## LDHB, L-lactate dehydrogenase B chain, Homo sapiens (entries 1 to 261 of 1568)

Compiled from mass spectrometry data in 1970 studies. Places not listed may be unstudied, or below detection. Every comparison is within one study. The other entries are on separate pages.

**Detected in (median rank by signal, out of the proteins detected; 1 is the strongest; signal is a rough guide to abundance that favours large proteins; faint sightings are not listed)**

  NT2-D1 cells [#4 of 4800 (1 study)]
  SeAx cells [#4 of 3500 (1 study)]
  293T cells (Homo sapiens with Severe acute respiratory syndrome coronavirus 2) [#6 of 7600 (1 study)]
  NCI-H838 cells [#6 of 3100 (1 study)]
  HEK293 Flp-In cells [#10 of 8400 (1 study)]
  Flp-In 293 cells [#10 of 7700 (1 study)]
  HEK293A cells [#8 of 4400 (1 study)]
  neural stem cells [#12 of 8400 (2 studies, 8 to 17)]
  CD4+ CAR-T cells [#10 of 5100 (1 study)]
  colon cancer cells [#11 of 6100 (1 study)]
  NT2 cells [#11 of 6100 (2 studies, 3 to 19)]
  NIH:OVCAR-3 cells [#10 of 4900 (1 study)]
  T-REx-293 cells [#12 of 7100 (2 studies, 3 to 22)]
  IGROV1 cells [#12 of 5200 (1 study)]
  SW1463 cells [#16 of 8600 (1 study)]
  SK-N-BE(2)-C cells [#12 of 4700 (1 study)]
  293T cells [#13 of 5400 (2 studies, 4 to 22)]
  LS1034 cells [#17 of 7900 (1 study)]
  OCI-AML3 cells [#13 of 4300 (3 studies, 13 to 41)]
  SK-MEL-2 cells [#16 of 6600 (1 study)]
  MEG-01 cells [#17 of 7300 (2 studies, 11 to 23)]
  ES-2 cells [#14 of 4800 (1 study)]
  glioma stem cells [#17 of 7000 (3 studies, 10 to 20)]
  QBI-293 cells [#17 of 7000 (1 study)]
  naive T cells [#15 of 5400 (1 study)]
  stem cell-derived cardiomyocyte aggregates [#13 of 4000 (1 study)]
  H9 embryonic stem cells [#14 of 4600 (1 study)]
  Expi293F cells [#13 of 3400 (1 study)]
  OMM2.5 cells [#13 of 3400 (1 study)]
  trophectoderm-like cells [#21 of 8600 (1 study)]
  OVSAHO cells [#16 of 5000 (1 study)]
  JHOC-5 cells [#19 of 6900 (2 studies, 12 to 26)]
  HEL cells [#17 of 5500 (1 study)]
  LPS141 cells [#19 of 6600 (1 study)]
  SK-MEL-147 cells [#21 of 8000 (1 study)]
  H4 neuroglioma cells [#14 of 3500 (1 study)]
  Caco-2 cells [#16 of 4500 (7 studies, 2 to 37)]
  LUHMES cells [#16 of 4700 (2 studies, 11 to 22)]
  ChiPS4 cells [#15 of 3900 (1 study)]
  A2780 cells [#19 of 6100 (4 studies, 14 to 80)]
  2102Ep cells [#14 of 3200 (1 study)]
  OV81.2 cells [#21 of 7200 (1 study)]
  OPM-2 cells [#23 of 8100 (1 study)]
  ventricular zone [#13 of 2600 (1 study)]
  dentate gyrus [#18 of 4900 (1 study)]
  EA.hy926 cells [#23 of 7900 (2 studies, 11 to 35)]
  A375R cells [#20 of 5600 (1 study)]
  brainstem [#17 of 4000 (1 study)]
  NLF cells [#17 of 3600 (1 study)]
  BE(2)-C cells [#21 of 5400 (2 studies, 14 to 28)]
  BLM cells [#25 of 7700 (1 study)]
  NBL-S cells [#18 of 3900 (1 study)]
  iPSC-derived dopaminergic neurons [#27 of 8800 (1 study)]
  neural stem cell spheroids [#15 of 2600 (1 study)]
  Ewing sarcoma cells [#25 of 7300 (1 study)]
  H1299 cells [#25 of 7300 (3 studies, 16 to 68)]
  PL-21 cells [#23 of 5700 (1 study)]
  hTERT RPE-1 cells [#26 of 7100 (3 studies, 19 to 110)]
  hCMEC/D3 cells [#23 of 5500 (2 studies, 16 to 30)]
  differentiated neurons [#18 of 3200 (1 study)]
  iPSC-derived cardiomyocyte differentiation culture [#21 of 4400 (1 study)]
  HMy2.C1R cells [#28 of 7700 (1 study)]
  HAP1 cells [#27 of 7100 (11 studies, middle half 19 to 62)]
  DU145 cells [#26 of 6200 (2 studies, 18 to 33)]
  telencephalic organoids [#25 of 5900 (1 study)]
  colorectal cancer organoids [#22 of 4600 (4 studies, 8 to 31)]
  SK-N-BE(2) cells [#27 of 6600 (2 studies, 26 to 28)]
  neuroepithelial stem cells [#19 of 3200 (1 study)]
  iPSC-derived neural stem cells (Homo sapiens with Dengue virus) [#13 of 1500 (1 study)]
  HEL92.1.7 cells [#26 of 5800 (1 study)]
  ACHN cells [#20 of 3400 (1 study)]
  cerebral organoids [#26 of 5700 (8 studies, middle half 17 to 68)]
  H1944 cells [#18 of 2700 (1 study)]
  Jurkat cells [#25 of 5000 (20 studies, middle half 18 to 26)]
  lymphoma cell lines [#34 of 9100 (1 study)]
  HEK293 cells [#26 of 5100 (52 studies, middle half 18 to 33)]
  Ramos cells [#24 of 4500 (5 studies, 12 to 31)]
  substantia nigra [#20 of 3200 (4 studies, 17 to 57)]
  Caki-1 cells [#17 of 2200 (3 studies, 15 to 45)]
  NB4 cells [#26 of 4900 (2 studies, 19 to 32)]
  conventional CD4+ T cells [#20 of 3000 (1 study)]
  CD4+CCR6+ T cells [#26 of 5000 (1 study)]
  imBMEP-A cells [#22 of 3500 (1 study)]
  KM12SM cells [#31 of 6700 (1 study)]
  NCI-H2030 cells [#28 of 5600 (2 studies, 23 to 34)]
  LOUCY cells [#23 of 3600 (1 study)]
  SK-N-BE(2) cells (Homo sapiens with Human alphaherpesvirus 3) [#29 of 5600 (1 study)]
  DLD-1 cells [#24 of 3800 (9 studies, middle half 21 to 33)]
  cortical plate [#20 of 2600 (1 study)]
  CD3+ T cells [#22 of 3100 (1 study)]
  MV4-11 cells [#32 of 6300 (6 studies, 22 to 76)]
  AC16 cells [#32 of 6500 (2 studies, 25 to 39)]
  C1R cells [#19 of 2200 (1 study)]
  U2OS cells [#30 of 5400 (17 studies, middle half 20 to 83)]
  SW620 cells [#29 of 5000 (6 studies, 9 to 56)]
  ovarian clear cell carcinoma cells [#32 of 6100 (1 study)]
  CD8+ T cell clones [#22 of 2800 (1 study)]
  WM989-A6-G3 cells [#7 of 280 (1 study)]
  MNT-1 cells [#32 of 5800 (2 studies, 13 to 50)]
  memory T cells [#31 of 5500 (1 study)]
  UT-7 cells [#32 of 5900 (1 study)]
  LS180 cells [#44 of 11000 (1 study)]
  IMR-32 cells [#24 of 3200 (1 study)]
  induced neurons [#33 of 5900 (5 studies, 13 to 750)]
  induced pluripotent stem cells [#36 of 7000 (20 studies, middle half 16 to 60)]
  HPB-ALL cells [#25 of 3200 (1 study)]
  induced regulatory T cells [#26 of 3500 (1 study)]
  RS4;11 cells [#34 of 5800 (1 study)]
  HD-MB03 cells [#30 of 4300 (2 studies, 28 to 31)]
  right ventricle myocardium [#23 of 2600 (1 study)]
  OCI-AML2 cells [#32 of 5200 (2 studies, 13 to 52)]
  U1 cells (Homo sapiens with Human immunodeficiency virus 1) [#36 of 6400 (1 study)]
  iPSC-derived midbrain progenitor cells [#37 of 6700 (1 study)]
  SIG-M5 cells [#35 of 5800 (1 study)]
  ME-1 cells [#35 of 5800 (1 study)]
  temporal cortex [#32 of 4800 (2 studies, 30 to 34)]
  NCI-H292 cells [#21 of 2000 (1 study)]
  N/TERT keratinocytes [#32 of 4700 (1 study)]
  limbal epithelial stem cells [#30 of 4100 (1 study)]
  RKO cells [#34 of 5200 (9 studies, middle half 20 to 61)]
  SaOS-2 cells [#34 of 5400 (2 studies, 14 to 55)]
  H441 cells [#41 of 7600 (3 studies, 32 to 180)]
  olfactory bulb [#26 of 3000 (2 studies, 20 to 32)]
  iPSC-derived neurons [#39 of 6800 (6 studies, 19 to 180)]
  HT-1080 cells [#34 of 5000 (5 studies, 24 to 230)]
  left ventricle [#34 of 5000 (5 studies, 25 to 58)]
  SET-2 cells [#37 of 5900 (1 study)]
  SUP-T1 cells [#25 of 2700 (2 studies, 18 to 32)]
  SNU-C5 cells (Homo sapiens with Escherichia coli) [#46 of 9100 (1 study)]
  HCT116 cells [#35 of 5300 (33 studies, middle half 25 to 49)]
  OSU-CLL cells [#14 of 840 (1 study)]
  HEK293T cells (Homo sapiens with Severe acute respiratory syndrome coronavirus 2) [#35 of 5200 (1 study)]
  CD8+ T cells [#24 of 2400 (4 studies, 14 to 61)]
  KM12C cells [#40 of 6800 (1 study)]
  HEK293T cells [#34 of 4700 (50 studies, middle half 18 to 48)]
  OVCAR-8 cells [#38 of 6000 (3 studies, 32 to 54)]
  T24 cells [#32 of 4400 (4 studies, 25 to 520)]
  A549 cells (Homo sapiens with Influenza B virus) [#36 of 5300 (1 study)]
  pancreatic duct-like organoids [#36 of 5200 (2 studies, 22 to 49)]
  frontal cortex [#30 of 3500 (6 studies, 20 to 88)]
  MOLT-16 cells [#29 of 3400 (1 study)]
  RD cells [#44 of 7700 (2 studies, 43 to 45)]
  mobilized peripheral blood CD34+ cells [#46 of 8300 (1 study)]
  KURAMOCHI cells [#36 of 5100 (1 study)]
  A549 cells (Homo sapiens with Influenza A virus) [#42 of 7100 (4 studies, 26 to 190)]
  LP-1 cells [#46 of 8100 (1 study)]
  UMRC-2 cells [#25 of 2400 (1 study)]
  MKL-1 cells (Homo sapiens with Merkel cell polyomavirus) [#32 of 3900 (1 study)]
  jejunal enteroids [#42 of 6700 (1 study)]
  A1847 cells [#34 of 4400 (1 study)]
  medulloblastoma [#45 of 7700 (2 studies, 27 to 63)]
  A375 cells [#38 of 5600 (16 studies, middle half 27 to 49)]
  double-positive cells [#39 of 5800 (1 study)]
  SNU-C5 cells [#46 of 8000 (1 study)]
  1321N1 cells [#54 of 11000 (1 study)]
  kidney tubular epithelial cells [#50 of 9200 (1 study)]
  ALL-SIL cells [#30 of 3300 (1 study)]
  LM3 cells [#38 of 5300 (1 study)]
  MM.1S cells [#40 of 5600 (8 studies, middle half 26 to 110)]
  WM239A cells [#45 of 7200 (1 study)]
  92-1 cells [#29 of 2900 (1 study)]
  ERα-CALUX cells [#37 of 4700 (1 study)]
  T cells [#33 of 3700 (7 studies, 10 to 52)]
  patient-derived tumoroids [#44 of 6600 (1 study)]
  microglia [#46 of 7200 (1 study)]
  iPSC-derived neural stem cells [#21 of 1500 (1 study)]
  A549-ACE2 cells (Homo sapiens with Severe acute respiratory syndrome coronavirus 2) [#41 of 5700 (3 studies, 31 to 64)]
  A549 cells [#43 of 6200 (33 studies, middle half 27 to 75)]
  HCC1937 cells [#35 of 4100 (1 study)]
  CaOV3 cells [#39 of 5000 (1 study)]
  HCCLM3 cells [#42 of 5800 (1 study)]
  left atrium [#40 of 5300 (1 study)]
  PEER cells [#32 of 3400 (1 study)]
  CD8+ CAR-T cells [#44 of 6400 (1 study)]
  A673 cells [#42 of 5900 (2 studies, 20 to 65)]
  KARPAS-45 cells [#32 of 3400 (1 study)]
  cholangiocytes [#48 of 7500 (1 study)]
  HT-29 cells [#47 of 7100 (6 studies, 23 to 390)]
  regulatory T cells [#31 of 3100 (1 study)]
  embryonic stem cells [#47 of 7100 (6 studies, 10 to 80)]
  lung adenocarcinoma cells [#42 of 5600 (3 studies, 17 to 270)]
  Flp-In T-REx 293 cells [#51 of 8300 (1 study)]
  OECM-1 cells [#46 of 6700 (1 study)]
  brain organoids (Homo sapiens with Oropouche virus) [#41 of 5200 (1 study)]
  hepatic progenitor cells [#33 of 3400 (1 study)]
  HL-60 cells [#38 of 4600 (6 studies, 13 to 150)]
  BT40 cells [#39 of 4600 (1 study)]
  Caco-2 cells (Homo sapiens with Severe acute respiratory syndrome coronavirus 2) [#41 of 5100 (4 studies, 7 to 61)]
  MelJuSo cells [#41 of 5000 (2 studies, 34 to 48)]
  activated CD4+ T cells [#34 of 3400 (1 study)]
  Calu-3 cells (Homo sapiens with Severe acute respiratory syndrome coronavirus 2) [#50 of 7400 (4 studies, 26 to 180)]
  Kasumi-1 cells [#39 of 4500 (3 studies, 17 to 40)]
  SD-1 cells [#44 of 5700 (1 study)]
  hippocampal graft (Homo sapiens with Mus musculus) [#51 of 7600 (1 study)]
  SW480 cells [#47 of 6500 (9 studies, middle half 33 to 62)]
  MM6 cells [#45 of 5900 (1 study)]
  Huh7 xenograft tumor (Homo sapiens with Mus musculus) [#39 of 4400 (1 study)]
  Ewing sarcoma xenograft tumors (Homo sapiens with Mus musculus) [#44 of 5600 (1 study)]
  A431/CCKBR cells [#35 of 3500 (1 study)]
  UM-UC-3 cells [#38 of 4100 (2 studies, 24 to 52)]
  cultured cancer cells [#54 of 8300 (1 study)]
  SH-SY5Y cells [#50 of 7100 (15 studies, middle half 29 to 120)]
  VCaP cells [#47 of 6300 (2 studies, 38 to 56)]
  hepatocyte-like cells [#34 of 3300 (1 study)]
  iPSC-derived neural stem cells (Homo sapiens with Zika virus) [#23 of 1500 (1 study)]
  CCRF-CEM cells [#36 of 3600 (1 study)]
  sensorimotor cortex [#34 of 3200 (1 study)]
  A549-ACE2 cells [#46 of 5700 (3 studies, 28 to 61)]
  HCC827 cells [#41 of 4500 (2 studies, 34 to 48)]
  hematopoietic stem cells [#36 of 3500 (1 study)]
  SK-HEP-1 cells [#37 of 3600 (1 study)]
  MDA-MB-415 cells [#39 of 4000 (1 study)]
  dorsolateral prefrontal cortex [#33 of 2800 (1 study)]
  iPSC-derived midbrain dopaminergic neurons [#51 of 6800 (2 studies, 38 to 64)]
  cerebellum [#38 of 3700 (5 studies, 19 to 82)]
  EOL-1 cells [#48 of 5900 (1 study)]
  NCI-H1975 cells [#46 of 5500 (2 studies, 41 to 52)]
  osteosarcoma cells [#53 of 7100 (1 study)]
  iPSC-derived retinal pigment epithelium [#55 of 7600 (1 study)]
  MUTZ-3 cells [#41 of 4200 (1 study)]
  HPDE cells [#32 of 2500 (1 study)]
  hESC-derived organoids [#54 of 7200 (1 study)]
  ABC-1 cells [#37 of 3300 (1 study)]
  HSB-2 cells [#37 of 3300 (1 study)]
  HBEC3-KT cells [#44 of 4600 (1 study)]
  kidney [#34 of 2700 (10 studies, middle half 17 to 65)]
  22Rv1 cells [#47 of 5100 (9 studies, middle half 25 to 53)]
  MEL202 R625G-DEG cells [#59 of 7900 (1 study)]
  cancer cell lines [#56 of 6900 (2 studies, 33 to 78)]
  middle temporal gyrus [#38 of 3200 (1 study)]
  OE19 cells [#38 of 3200 (1 study)]
  placenta barrier model [#56 of 7000 (1 study)]
  THP-1 cells [#44 of 4400 (20 studies, middle half 27 to 96)]
  THP-1 cells (Homo sapiens with Mycobacterium marinum) [#37 of 3100 (1 study)]
  SEM cells [#61 of 8100 (1 study)]
  kidney organoids [#42 of 3800 (2 studies, 30 to 54)]
  GSC456 glioblastoma stem cells [#57 of 7000 (1 study)]
  pericytes [#55 of 6500 (1 study)]
  heart left ventricle [#38 of 3100 (5 studies, 32 to 50)]
  K562 cells [#52 of 5900 (24 studies, middle half 32 to 76)]
  Mono-Mac-6 cells [#53 of 6000 (1 study)]
  LGG275 astrocytoma cells [#50 of 5300 (1 study)]
  iPSC-derived myoblasts [#52 of 5700 (1 study)]
  pelvis [#51 of 5400 (1 study)]
  left ventricle myocardium [#36 of 2700 (3 studies, 15 to 150)]
  blood platelets [#36 of 2600 (4 studies, 29 to 83)]
  MKN cells [#33 of 2200 (1 study)]
  amygdala [#29 of 1700 (1 study)]
  OCI-AML5 cells [#54 of 5900 (1 study)]
  brain endothelial cells [#65 of 8500 (1 study)]
  COR-L24 cells [#65 of 8500 (1 study)]
  H1792 cells [#38 of 2900 (1 study)]
  QH cells [#42 of 3500 (1 study)]
  CD34+ hematopoietic stem/progenitor cells [#59 of 7000 (1 study)]
  GAMG cells [#59 of 7000 (2 studies, 56 to 62)]
  T-ALL cells [#49 of 4800 (2 studies, 48 to 50)]
  brainstem organoids [#39 of 3000 (1 study)]
  PLB-985 cells [#55 of 5900 (1 study)]
  prefrontal cortex [#29 of 1600 (3 studies, 13 to 63)]
  cardiac organoids [#52 of 5200 (2 studies, 47 to 57)]
  LS174T cells [#50 of 4700 (2 studies, 26 to 73)]